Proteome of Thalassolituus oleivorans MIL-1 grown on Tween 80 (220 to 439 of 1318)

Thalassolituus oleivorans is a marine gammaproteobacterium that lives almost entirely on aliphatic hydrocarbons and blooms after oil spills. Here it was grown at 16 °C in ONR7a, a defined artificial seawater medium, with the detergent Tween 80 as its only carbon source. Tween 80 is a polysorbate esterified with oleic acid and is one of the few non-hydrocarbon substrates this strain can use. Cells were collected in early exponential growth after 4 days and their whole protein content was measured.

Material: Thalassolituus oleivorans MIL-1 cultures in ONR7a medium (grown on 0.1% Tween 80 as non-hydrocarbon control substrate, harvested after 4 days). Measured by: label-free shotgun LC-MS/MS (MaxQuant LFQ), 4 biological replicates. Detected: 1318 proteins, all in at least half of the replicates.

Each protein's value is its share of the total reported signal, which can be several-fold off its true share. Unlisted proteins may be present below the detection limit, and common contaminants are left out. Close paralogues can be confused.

Gene name	Description	Share (%)
clpX	ATP-dependent Clp protease ATP-binding subunit ClpX	0.09
TOL_2803	Predicted nucleoside-diphosphate sugar epimerase	0.09
TOL_0544	Iron permease FTR1/Cytochrome c domain protein	0.09
dapA	4-hydroxy-tetrahydrodipicolinate synthase	0.09
hemL	Glutamate-1-semialdehyde 2,1-aminomutase	0.09
rpsQ	30S ribosomal protein S17	0.088
TOL_1785	Methyl-accepting chemotaxis protein	0.088
TOL_3684	Transglutaminase-like domain-containing protein	0.087
proS	Proline--tRNA ligase	0.086
ribH	6,7-dimethyl-8-ribityllumazine synthase	0.086
TOL_3477	TonB-dependent receptor	0.086
TOL_1186	DUF7939 domain-containing protein	0.085
TOL_1833	Sulfite reductase, beta subunit (Hemoprotein)	0.085
TOL_0097	Penicillin-binding protein activator LpoB	0.084
TOL_3145	3,4-dihydroxy-2-butanone 4-phosphate synthase	0.084
TOL_1662	Peptidase M16-like	0.083
TOL_1429	NAD(P) transhydrogenase subunit beta	0.083
TOL_0775	Peroxiredoxin	0.083
argD	Acetylornithine aminotransferase	0.083
TOL_2765	FMN-dependent alpha-hydroxy acid dehydrogenase	0.082
TOL_2474	Bacterioferritin comigratory protein	0.082
TOL_2350	Cysteine desulfurase	0.081
pgk	Phosphoglycerate kinase	0.081
rnr	Ribonuclease R	0.081
TOL_2896	D-alanyl-D-alanine carboxypeptidase	0.081
TOL_2616	RND type efflux pump involved in aminoglycoside resistance	0.08
rplV	50S ribosomal protein L22	0.08
TOL_0987	Oxidoreductase, FAD/FMN-binding superfamily	0.08
TOL_0549	RND family efflux transporter MFP subunit	0.08
TOL_2613	Thioredoxin reductase	0.08
serC	Phosphoserine aminotransferase	0.08
purH	Bifunctional purine biosynthesis protein PurH	0.079
gmd	GDP-mannose 4,6-dehydratase	0.079
TOL_0163	FAD-dependent pyridine nucleotide-disulfide oxidoreductase	0.078
TOL_1594	MoxR-like ATPase	0.078
TOL_3233	Glutamate synthase subunit beta	0.078
hisC	Histidinol-phosphate aminotransferase	0.078
rplJ	50S ribosomal protein L10	0.077
TOL_0782	Accessory colonization factor	0.077
TOL_2332	Glutathione S-transferase-like protein	0.076
TOL_0712	3-oxoacyl-ACP reductase	0.076
TOL_1208	Multidrug resistance protein	0.076
TOL_0101	PrlC gene product	0.076
deaD	ATP-dependent RNA helicase DeaD	0.076
metG	Methionine--tRNA ligase	0.075
purT	Phosphoribosylglycinamide formyltransferase 2	0.075
TOL_3134	Putative ABC transporter ATP-binding protein	0.075
rpsS	30S ribosomal protein S19	0.074
TOL_2234	CRISPR-associated protein, Csd2 family	0.074
TOL_0401	Ubiquinol-cytochrome c reductase iron-sulfur subunit	0.074
TOL_1551	Aryl-alcohol dehydrogenase-like oxidoreductase	0.072
TOL_2552	Mannose-1-phosphate guanylyltransferase	0.072
TOL_2538	Nucleotide sugar dehydrogenase	0.072
der	GTPase Der	0.072
pheT	Phenylalanine--tRNA ligase beta subunit	0.071
TOL_2948	Probable chemotaxis transducer	0.071
TOL_2349	SufD gene product	0.07
TOL_2444	Uridylate kinase	0.069
TOL_1592	YEATS-Like-Associating Three TM domain-containing protein	0.069
hslU	ATP-dependent protease ATPase subunit HslU	0.069
gcvT	Aminomethyltransferase	0.069
thrS	Threonine--tRNA ligase	0.068
mqo	Probable malate:quinone oxidoreductase	0.068
TOL_0707	Pyruvate dehydrogenase complex dihydrolipoamide acetyltransferase	0.068
ppc	Phosphoenolpyruvate carboxylase	0.067
clpB	Chaperone protein ClpB	0.067
TOL_1027	AcrB gene product	0.067
ubiE	Ubiquinone/menaquinone biosynthesis C-methyltransferase UbiE	0.066
serS	Serine--tRNA ligase	0.066
leuS	Leucine--tRNA ligase	0.065
TOL_2727	3-oxoacyl-(Acyl-carrier-protein) synthase III	0.065
TOL_3197	Curli production assembly/transport component CsgG	0.065
TOL_1006	Ferrous iron transport protein B	0.064
TOL_1752	Phosphoglucomutase	0.063
TOL_1245	DUF349 domain-containing protein	0.063
TOL_2286	3-phosphoshikimate 1-carboxyvinyltransferase	0.063
TOL_0877	Enoyl-CoA hydratase	0.062
gltX	Glutamate--tRNA ligase	0.062
TOL_1241	Acetyl-CoA acetyltransferase	0.061
argJ	Arginine biosynthesis bifunctional protein ArgJ	0.061
TOL_3544	Acetyl-CoA acetyltransferase	0.06
infC	Translation initiation factor IF-3	0.06
TOL_2773	Acyl-CoA dehydrogenase	0.059
TOL_3553	Zinc resistance-associated protein	0.059
TOL_2313	Poly(3-hydroxyalkanoate) synthetase	0.059
TOL_2347	FeS assembly protein SufB	0.059
TOL_1894	Lipoprotein	0.058
leuB	3-isopropylmalate dehydrogenase	0.058
frr	Ribosome-recycling factor	0.058
hemH	Ferrochelatase	0.058
TOL_3305	Alcohol dehydrogenase GroES-like domain family	0.058
TOL_3205	Lipoprotein LPP20-like domain-containing protein	0.057
TOL_0447	Aspartokinase	0.057
gatB	Aspartyl/glutamyl-tRNA(Asn/Gln) amidotransferase subunit B	0.057
TOL_0164	HupA gene product	0.057
rpsU	30S ribosomal protein S21	0.056
TOL_2470	Response regulator consisting of a CheY-like receiver domain and a winged-helix DNA-binding domain	0.056
rplT	50S ribosomal protein L20	0.056
valS	Valine--tRNA ligase	0.056
TOL_3686	Circularly permuted ATP-grasp type 2 domain-containing protein	0.055
hisZ	ATP phosphoribosyltransferase regulatory subunit	0.055
TOL_3096	Arabinose 5-phosphate isomerase	0.055
nqrF	Na(+)-translocating NADH-quinone reductase subunit F	0.055
TOL_1140	Aminopeptidase N	0.055
secD	Protein translocase subunit SecD	0.055
hemE	Uroporphyrinogen decarboxylase	0.054
proA	Gamma-glutamyl phosphate reductase	0.054
TOL_1639	Putative AcnD-accessory protein PrpF	0.054
prpB	2-methylisocitrate lyase	0.053
TOL_2774	3-hydroxyacyl-CoA dehydrogenase	0.053
purD	Phosphoribosylamine--glycine ligase	0.053
rpsP	30S ribosomal protein S16	0.053
TOL_0302	Putrescine-binding periplasmic protein	0.052
fadL	FadL family outer membrane protein	0.052
TOL_1836	Oxidoreductase	0.052
TOL_2913	Lytic murein transglycosylase B	0.051
TOL_0148	Phosphate-specific transport system accessory protein PhoU	0.051
TOL_0718	Inner membrane protein yqiK	0.051
TOL_0119	Peptidoglycan-binding LysM	0.051
rplR	50S ribosomal protein L18	0.051
TOL_1582	ATP-dependent protease	0.05
pheS	Phenylalanine--tRNA ligase alpha subunit	0.05
TOL_3172	Cytosol aminopeptidase	0.05
glyQ	Glycine--tRNA ligase alpha subunit	0.049
ychF	Ribosome-binding ATPase YchF	0.049
TOL_1143	Predicted exporters of the RND superfamily protein	0.049
uvrA	UvrABC system protein A	0.048
TOL_1543	O-succinylhomoserine sulfhydrylase	0.048
TOL_3547	Poly-beta-hydroxyalkanoate depolymerase	0.047
lysA	Diaminopimelate decarboxylase	0.047
TOL_3052	Phosphate ABC transporter substrate-binding protein	0.047
TOL_0070	Tellurite resistance protein	0.047
TOL_1949	Glutathione peroxidase	0.046
rpmD	50S ribosomal protein L30	0.046
TOL_0144	ABC transporter phosphate binding periplasmic component	0.046
TOL_1460	Late embryogenesis abundant protein	0.046
tatA	Sec-independent protein translocase protein TatA	0.046
gatA	Glutamyl-tRNA(Gln) amidotransferase subunit A	0.045
aroC	Chorismate synthase	0.045
TOL_3174	Carbonic anhydrase	0.045
TOL_1980	ATP-dependent carboxylate-amine ligase	0.045
TOL_1032	TIGR03545 family protein	0.045
rpsN	30S ribosomal protein S14	0.044
TOL_3056	Single-stranded DNA-binding protein	0.044
ectC	L-ectoine synthase	0.044
TOL_2521	Transcriptional regulator FleQ	0.044
TOL_0112	Probable transcriptional regulatory protein TOL_0112	0.043
TOL_1379	Hypothetical membrane protein	0.043
hisS	Histidine--tRNA ligase	0.043
TOL_3150	Periplasmic immunogenic protein	0.043
leuC	3-isopropylmalate dehydratase large subunit	0.043
TOL_3521	Molybdenum cofactor biosynthesis protein B	0.043
TOL_0885	tRNA and rRNA cytosine-C5-methylase	0.042
gpmI	2,3-bisphosphoglycerate-independent phosphoglycerate mutase	0.042
tal	Transaldolase	0.042
TOL_2827	UPF0234 protein TOL_2827	0.042
ccmH2	Cytochrome c biogenesis complex, subunit CcmH2	0.042
dnaJ	Chaperone protein DnaJ	0.041
cysD	Sulfate adenylyltransferase subunit 2	0.041
cysS	Cysteine--tRNA ligase	0.041
TOL_3704	Chromosome partitioning protein Spo0J	0.04
mtnA	Methylthioribose-1-phosphate isomerase	0.04
TOL_3526	Tfp pilus assembly protein, pilus retraction ATPase PilT	0.04
TOL_1417	Uncharacterized protein	0.04
lepA	Elongation factor 4	0.04
hisB	Imidazoleglycerol-phosphate dehydratase	0.04
thiG	Thiazole synthase	0.04
TOL_1526	UspA domain-containing protein	0.039
TOL_0685	HTH luxR-type domain-containing protein	0.039
argS	Arginine--tRNA ligase	0.039
TOL_1239	3-ketoacyl-(Acyl-carrier-protein) reductase	0.039
TOL_2939	Site-determining protein	0.039
yidC	Membrane protein insertase YidC	0.039
pstB	Phosphate import ATP-binding protein PstB	0.039
secB	Protein-export protein SecB	0.038
TOL_2464	Ornithine carbamoyltransferase	0.038
TOL_0551	Nitrogen regulatory protein P-II	0.038
TOL_2108	Glycosyl transferase	0.038
TOL_3673	Uroporphyrin-III C-methyltransferase	0.038
atpH	ATP synthase subunit delta	0.038
TOL_3552	Salt-induced outer membrane protein	0.038
ccmF	Heme lyase, subunit CcmF	0.038
TOL_2201	Membrane-fusion protein	0.038
pyrC	Dihydroorotase	0.037
TOL_0691	Type II secretory pathway, ATPase PulE/Tfp pilus assembly pathway, ATPase PilB	0.037
TOL_0753	ABC transporter-like protein	0.037
TOL_0264	Dihydroorotase-like protein	0.037
TOL_1411	Antiporter inner membrane	0.037
TOL_3109	Ribonucleases G and E	0.037
fbp	Fructose-1,6-bisphosphatase class 1	0.037
TOL_2278	Uncharacterized protein	0.036
TOL_1193	NAD-specific glutamate dehydrogenase	0.036
bamA	Outer membrane protein assembly factor BamA	0.036
cspA2	Cold-inducible RNA chaperone and anti-terminator	0.036
hisA	1-(5-phosphoribosyl)-5-[(5-phosphoribosylamino)methylideneamino] imidazole-4-carboxamide isomerase	0.036
TOL_1479	Glycosyl transferase	0.036
TOL_0686	CheY-like receiver protein	0.036
TOL_2000	Cytochrome c oxidase, cbb3-type, subunit II	0.036
TOL_2301	Tryptophanyl-tRNA synthetase	0.035
lpxA	Acyl-[acyl-carrier-protein]--UDP-N-acetylglucosamine O-acyltransferase	0.035
groS	10 kDa chaperonin	0.035
ffh	Signal recognition particle protein	0.034
TOL_1045	Outer membrane assembly lipoprotein YfiO	0.034
TOL_1357	CusB-like beta-barrel domain-containing protein	0.034
nqrC	Na(+)-translocating NADH-quinone reductase subunit C	0.034
TOL_1008	Uncharacterized protein	0.034
TOL_1476	3-ketoacyl-ACP synthase I	0.034
nqrB	Na(+)-translocating NADH-quinone reductase subunit B	0.034
TOL_2776	Deoxyribodipyrimidine photolyase-related protein	0.033
TOL_2486	Probable two-component sensor	0.033
glnS	Glutamine--tRNA ligase	0.033
dsbD	Thiol:disulfide interchange protein DsbD	0.033
TOL_2770	Aldehyde dehydrogenase	0.033
htpX	Protease HtpX	0.033
TOL_2276	Uncharacterized protein	0.033
TOL_3238	Type 4 fimbrial biogenesis protein PilQ	0.033
map	Methionine aminopeptidase	0.032
TOL_1643	Putative peptidase	0.032
TOL_1753	RNA polymerase-associated protein RapA	0.032
TOL_1190	Uncharacterized conserved protein (Some members contain a von Willebrand factor type A (VWA) domain)	0.032